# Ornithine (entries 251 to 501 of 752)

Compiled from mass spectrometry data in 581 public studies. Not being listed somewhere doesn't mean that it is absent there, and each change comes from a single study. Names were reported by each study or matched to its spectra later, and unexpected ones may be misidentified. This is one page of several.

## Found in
- glioblastoma cells (Homo sapiens): 1 study
- JHOC-5 cells (Homo sapiens): 1 study
- skin-derived cells (Homo sapiens): 1 study
- BT-474 cells (Homo sapiens): 1 study
- U2OS cells (Homo sapiens): 1 study
- CAL-120 cells (Homo sapiens): 1 study
- HCC1806 cells (Homo sapiens): 1 study
- Hs 578T cells (Homo sapiens): 1 study
- MDA-MB-468 cells (Homo sapiens): 1 study
- SUM159PT cells (Homo sapiens): 1 study
- pulmonary artery smooth muscle cells (Homo sapiens): 1 study
- MDA-MB-453 cells (Homo sapiens): 1 study
- lymphoblastoid cells (Homo sapiens): 1 study
- HT-1080 cells (Homo sapiens): 1 study
- lung tumor (Homo sapiens): 1 study
- T cells (Homo sapiens): 1 study
- MIA PaCa-2 cells (Homo sapiens): 1 study
- iPSC-derived microglia (Homo sapiens): 1 study
- red blood cells (Homo sapiens with Plasmodium falciparum): 1 study
- CAR-T cells (Homo sapiens): 1 study
- red blood cells (Homo sapiens with Babesia divergens): 1 study
- MCF10A cells (Homo sapiens): 1 study
- natural killer cells (Homo sapiens): 1 study
- H1299 cells (Homo sapiens): 1 study
- A-498 cells (Homo sapiens): 1 study
- UMRC-2 cells (Homo sapiens): 1 study
- UMRC-6 cells (Homo sapiens): 1 study
- clear cell renal cell carcinoma (Homo sapiens): 1 study
- kidney (Homo sapiens): 1 study
- right atrium (Homo sapiens): 1 study
- cerebral cortex (Homo sapiens): 1 study
- lymphoblastoid cell lines (Homo sapiens): 1 study
- neural progenitor cells (Homo sapiens): 1 study
- iPSC-derived neural progenitor cells (Homo sapiens): 1 study
- iPSC-derived forebrain neurons (Homo sapiens): 1 study
- iPSC-derived forebrain excitatory neurons (Homo sapiens): 1 study
- 143B cells (Homo sapiens): 1 study
- 143B cells (Homo sapiens with Saccharomyces cerevisiae): 1 study
- NALM-6 cells (Homo sapiens): 1 study
- REH cells (Homo sapiens): 1 study
- SEM cells from CNS (Homo sapiens): 1 study
- glioma stem cells (Homo sapiens): 1 study
- edible part (Lactuca sativa): 1 study
- liver (Macaca fascicularis): 1 study
- hepatic portal vein serum (Macaca fascicularis): 1 study
- fruit (Malus domestica): 1 study
- pupa (Megachile rotundata): 1 study
- brain (Mesocricetus auratus): 1 study
- blood plasma (Mirounga angustirostris): 1 study
- cultured cells (Mortierella alpina): 1 study
- epididymal white adipose tissue (Mus musculus): 1 study
- hindbrain (Mus musculus): 1 study
- feces (Mus musculus with Bacteroides acidifaciens): 1 study
- feces (Mus musculus with Clostridia): 1 study
- feces (Mus musculus with Escherichia coli): 1 study
- NIH-3T3 cells (Mus musculus): 1 study
- hypothalamus (Mus musculus): 1 study
- nucleus accumbens (Mus musculus): 1 study
- cecal contents (Mus musculus with Clostridioides difficile): 1 study
- blood serum (Mus musculus with Pseudomonas aeruginosa): 1 study
- tumor interstitial fluid (Mus musculus): 1 study
- blood (Mus musculus): 1 study
- C2C12 myoblasts (Mus musculus): 1 study
- anterior cortex (Mus musculus): 1 study
- soft tissue sarcoma (Mus musculus): 1 study
- cecal contents (Mus musculus with Bacteroides thetaiotaomicron with Clostridium sporogenes with Escherichia coli): 1 study
- cecal contents (Mus musculus with Bacteroides thetaiotaomicron with Clostridium sporogenes with Escherichia coli with Clostridioides difficile): 1 study
- cecal contents (Mus musculus with Bacteroides thetaiotaomicron): 1 study
- cecal contents (Mus musculus with Anaerostipes sp.): 1 study
- cecal contents (Mus musculus with Citrobacter portucalensis): 1 study
- feces (Mus musculus with Bacteroides thetaiotaomicron): 1 study
- feces (Mus musculus with Anaerostipes sp.): 1 study
- feces (Mus musculus with Citrobacter portucalensis): 1 study
- blood serum (Mus musculus with Bacteroides thetaiotaomicron with Collinsella aerofaciens with Eubacterium rectale with Parabacteroides distasonis with Edwardsiella tarda): 1 study
- blood serum (Mus musculus with Bacteroides thetaiotaomicron with Collinsella aerofaciens with Eubacterium rectale with Parabacteroides distasonis with Edwardsiella tarda with Clostridium sporogenes): 1 study
- blood serum (Mus musculus with Bacteroides thetaiotaomicron): 1 study
- blood serum (Mus musculus with Clostridium sporogenes): 1 study
- blood serum (Mus musculus with Anaerostipes sp.): 1 study
- blood serum (Mus musculus with Citrobacter portucalensis): 1 study
- urine (Mus musculus with Anaerostipes sp.): 1 study
- urine (Mus musculus with Citrobacter portucalensis): 1 study
- urine (Mus musculus with Clostridium sporogenes): 1 study
- blood plasma (Mus musculus with Plasmodium chabaudi): 1 study
- podocytes (Mus musculus): 1 study
- macrophages (Mus musculus with Homo sapiens): 1 study
- peritoneal macrophages (Mus musculus with Homo sapiens): 1 study
- duodenum (Mus musculus): 1 study
- skeletal muscle (tibialis anterior) (Mus musculus): 1 study
- skeletal muscle (upper arm) (Mus musculus): 1 study
- 4T1 cells (Mus musculus): 1 study
- cecum (Mus musculus with Escherichia coli): 1 study
- hematopoietic stem and progenitor cells (Mus musculus): 1 study
- tumor-infiltrating neutrophils (Mus musculus): 1 study
- AML12 cells (Mus musculus): 1 study
- cecum (Mus musculus with microbial community): 1 study
- intestinal epithelial cells (Mus musculus): 1 study
- Fh1fl/fl cells (Mus musculus): 1 study
- Fh1-/- cells (Mus musculus): 1 study
- kidney epithelial cells (Mus musculus): 1 study
- subcutaneous adipose tissue (Mus musculus): 1 study
- mesenchymal stem cells (Mus musculus): 1 study
- spleen B cells (Mus musculus): 1 study
- tumor-associated myeloid cells (Mus musculus): 1 study
- blood CD8+ T cells (Mus musculus): 1 study
- spleen and lymph node CD8+ T cells (Mus musculus): 1 study
- cecal contents (Mus musculus with Eggerthella lenta): 1 study
- large intestine contents (Mus musculus with Eggerthella lenta): 1 study
- small intestine contents (Mus musculus with Eggerthella lenta): 1 study
- choroid plexus (Mus musculus): 1 study
- peripheral blood mononuclear cells (Mus musculus): 1 study
- spleen macrophages (Mus musculus): 1 study
- liver macrophages (Mus musculus): 1 study
- dorsal root ganglion (Mus musculus): 1 study
- cultured kidney cells (Mus musculus): 1 study
- fetal brain (Mus musculus): 1 study
- fetal heart (Mus musculus): 1 study
- fetal liver (Mus musculus): 1 study
- placenta (Mus musculus): 1 study
- MEL cells (Mus musculus): 1 study
- erythroid progenitor cells (Mus musculus): 1 study
- small intestine (Mus musculus): 1 study
- embryonic liver (Mus musculus): 1 study
- embryonic cerebrospinal fluid (Mus musculus): 1 study
- frontal cortex (Mus musculus): 1 study
- colon mucosa (Mus musculus): 1 study
- extraocular muscle (Mus musculus): 1 study
- CAR-T cells (Mus musculus): 1 study
- CD8 CAR-T cells (Mus musculus): 1 study
- stomach contents (Mus musculus): 1 study
- proximal small intestine contents (Mus musculus): 1 study
- mid small intestine contents (Mus musculus): 1 study
- distal small intestine contents (Mus musculus): 1 study
- white adipose tissue (Mus musculus): 1 study
- amygdala (Mus musculus): 1 study
- feces (Mus musculus with Limosilactobacillus reuteri): 1 study
- bronchoalveolar lavage fluid (Mus musculus): 1 study
- bone marrow-derived macrophages (Mus musculus with Escherichia coli): 1 study
- extensor digitorum longus muscle (Mus musculus): 1 study
- lung tumor-derived cell lines (Mus musculus): 1 study
- 3T3-L1 cells (Mus musculus): 1 study
- HY15549 cells (Mus musculus): 1 study
- natural killer cells (Mus musculus): 1 study
- astrocytes (Mus musculus): 1 study
- portal vein plasma (Mus musculus): 1 study
- small cell lung cancer cells (Mus musculus): 1 study
- T cells (Mus musculus): 1 study
- splenic Tfh cells (Mus musculus): 1 study
- cortex (Mus musculus): 1 study
- edible part (Musa acuminata): 1 study
- cultured cells (Mycobacterium tuberculosis): 1 study
- cultured cells (Navicula perminuta): 1 study
- leaf (Nicotiana tabacum): 1 study
- leaf (Nicotiana tabacum with Cucumber mosaic virus): 1 study
- edible part (Ocimum basilicum): 1 study
- leaf (Ocimum basilicum): 1 study
- blood serum (Oncorhynchus mykiss): 1 study
- skeletal muscle (Oryctolagus cuniculus): 1 study
- leaf (Oryza sativa): 1 study
- caryopsis (Oryza sativa): 1 study
- grain (Oryza sativa): 1 study
- whole plant (Oryza sativa): 1 study
- rumen fluid (Ovis aries): 1 study
- cultured cells (Plasmodium falciparum): 1 study
- infected red blood cells (Plasmodium falciparum): 1 study
- leaf (Populus tremula x Populus tremuloides): 1 study
- cultured cells (Porphyromonas gingivalis): 1 study
- edible part (Pyrus communis): 1 study
- duodenum (Rattus norvegicus): 1 study
- ileum (Rattus norvegicus): 1 study
- placenta (Rattus norvegicus): 1 study
- kidney cortex (Rattus norvegicus): 1 study
- kidney outer medulla (Rattus norvegicus): 1 study
- urine (Rattus norvegicus): 1 study
- amniotic fluid (Rattus norvegicus): 1 study
- retina (Rattus norvegicus): 1 study
- renal medulla (Rattus norvegicus): 1 study
- cecum (Rattus norvegicus): 1 study
- esophageal epithelium (Rattus norvegicus): 1 study
- gastrocnemius muscle (Rattus norvegicus): 1 study
- kidney (Rattus norvegicus): 1 study
- lung (Rattus norvegicus): 1 study
- brown adipose tissue (Rattus norvegicus): 1 study
- white adipose tissue (Rattus norvegicus): 1 study
- cortex (Rattus norvegicus): 1 study
- hypothalamus (Rattus norvegicus): 1 study
- skeletal muscle (vastus lateralis) (Rattus norvegicus): 1 study
- adrenal gland (Rattus norvegicus): 1 study
- colon (Rattus norvegicus): 1 study
- spleen (Rattus norvegicus): 1 study
- ovary (Rattus norvegicus): 1 study
- small intestine (Rattus norvegicus): 1 study
- vena cava (Rattus norvegicus): 1 study
- cerebrospinal fluid (Rattus norvegicus): 1 study
- cerebral cortex (Rattus norvegicus): 1 study
- cultured cells (Salmonella enterica): 1 study
- cultured cells (Salmonella enterica subsp. enterica serovar Typhimurium): 1 study
- adult female worms (Schistosoma mansoni): 1 study
- leaf (Sisymbrium officinale): 1 study
- ovary (Solanum lycopersicum): 1 study
- edible part (Solanum lycopersicum): 1 study
- fruit (Solanum lycopersicum): 1 study
- edible part (Solanum tuberosum): 1 study
- edible part (Spinacia oleracea): 1 study
- cultured cells (Streptococcus gordonii): 1 study
- feces (Sus scrofa): 1 study
- liver (Sus scrofa): 1 study
- kidney perfusate (Sus scrofa): 1 study
- blood plasma (Tamiasciurus hudsonicus): 1 study
- flag leaf (Triticum aestivum): 1 study
- cultured cells (Trypanosoma brucei brucei): 1 study
- wine (Vitis vinifera): 1 study
- tadpole (Xenopus tropicalis): 1 study
- tail (Xenopus tropicalis): 1 study
- whole tadpole (Xenopus tropicalis): 1 study
- shoot (Zea mays): 1 study
- edible part (Zea mays): 1 study
- kernel (Zea mays): 1 study
- gut (microbial community with Mus musculus): 1 study
- small intestine contents (microbial community with Mus musculus): 1 study
- cecal contents (microbial community with Mus musculus): 1 study
- feces (microbial community with Canis lupus familiaris): 1 study
- lake water (microbial community): 1 study
- open ocean seawater (microbial community): 1 study
- seawater (microbial community): 1 study
- cultured cells (microbial community): 1 study
- lake water column (microbial community): 1 study

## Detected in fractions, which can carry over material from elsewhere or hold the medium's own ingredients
- culture medium (Mus musculus): 3 studies
- cultured cells, culture medium (Escherichia coli): 2 studies
- culture medium (Homo sapiens): 2 studies
- HL-1 cells, culture medium (Mus musculus): 2 studies
- cultured cells, culture medium (Acinetobacter johnsonii): 1 study
- cultured cells, culture medium (Acinetobacter radioresistens): 1 study
- cultured cells, culture medium (Acutalibacter muris): 1 study
- cultured cells, culture medium (Akkermansia muciniphila): 1 study
- egg, polar extract (Apis mellifera): 1 study
- cultured cells, culture medium (Bacteroides caecimuris): 1 study
- cultured cells, culture medium (Bifidobacterium animalis): 1 study
- cultured cells, culture medium (Blautia coccoides): 1 study
- cultured cells, culture medium (Clostridium innocuum): 1 study
- cultured cells, culture medium (Collinsella aerofaciens): 1 study
- cultured cells, culture medium (Eggerthella lenta): 1 study
- cultured cells, culture medium (Enterocloster clostridioformis): 1 study
- cultured cells, culture medium (Enterococcus faecalis): 1 study
- cultured cells, culture medium (Flavonifractor plautii): 1 study
- BeWo cells, culture medium (Homo sapiens): 1 study
- breast milk, fat fraction (Homo sapiens): 1 study
- breast milk, skim fraction (Homo sapiens): 1 study
- endometrial mesenchymal stem cells, culture medium (Homo sapiens): 1 study
- HT-29 cells, culture medium (Homo sapiens): 1 study
- Caco-2 cells, culture medium (Homo sapiens): 1 study
- cardiac fibroblasts, culture medium (Homo sapiens): 1 study